# Acetolactate synthase (Amuc_1650) in Akkermansia muciniphila

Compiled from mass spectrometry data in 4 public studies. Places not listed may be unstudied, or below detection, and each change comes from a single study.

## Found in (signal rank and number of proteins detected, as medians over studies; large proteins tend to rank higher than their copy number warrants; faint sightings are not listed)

• cultured cells | rank 180 of 1100 (2 studies, 160 to 200)
• feces (Mus musculus with Bacteroides caecimuris with Akkermansia muciniphila) | rank 2100 of 3900 (1 study)

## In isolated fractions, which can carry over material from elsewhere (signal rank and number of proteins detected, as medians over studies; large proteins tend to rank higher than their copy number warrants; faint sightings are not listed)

• cultured cells, extracellular vesicles | rank 270 of 1200 (1 study)
• cultured cells, EV-free supernatant | rank 300 of 1000 (1 study)

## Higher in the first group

• added Akkermansia muciniphila vs Bacteroides caecimuris alone, in control mice, in feces of gnotobiotic mice colonized with Bacteroides caecimuris: quantified only in wild type, +Akkermansia (n=6)
• added Akkermansia muciniphila vs Bacteroides caecimuris alone, in Hsp60-deleted mice, in feces of gnotobiotic mice colonized with Bacteroides caecimuris: quantified only in Hsp60 deletion, +Akkermansia (n=6)